## Elp5 (Elongator complex protein 5), Drosophila melanogaster

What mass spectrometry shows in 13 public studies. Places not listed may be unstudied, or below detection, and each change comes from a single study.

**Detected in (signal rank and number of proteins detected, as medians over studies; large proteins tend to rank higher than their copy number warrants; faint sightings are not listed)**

preblastoderm embryo extract — rank 450 of 2500 (1 study)
S2R+ cells — rank 970 of 4200 (1 study)
S2 cells (Drosophila melanogaster with Cricket paralysis virus) — rank 800 of 1400 (1 study)
testis — rank 1700 of 5700 (1 study)
embryo — rank 890 of 1600 (1 study)
whole body — rank 1600 of 4900 (2 studies, 1500 to 1700)
S2 cells — rank 860 of 1400 (1 study)
larva — rank 2000 of 5100 (2 studies, 1400 to 2700)
prepupa — rank 2500 of 6900 (1 study)
head — rank 3100 of 5800 (2 studies, 2500 to 3700)

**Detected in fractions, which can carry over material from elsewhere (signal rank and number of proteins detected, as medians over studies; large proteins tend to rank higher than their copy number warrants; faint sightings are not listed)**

L2-4 cells, cytoplasm — rank 810 of 3300 (1 study)

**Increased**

P. entomophila infection (16 h) vs uninfected — dissected guts of adult female Drosophila melanogaster — 2.1-fold (n=5)

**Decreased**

salm knockdown vs wild type — indirect flight muscles of adult Drosophila melanogaster — 1.7-fold (n=2)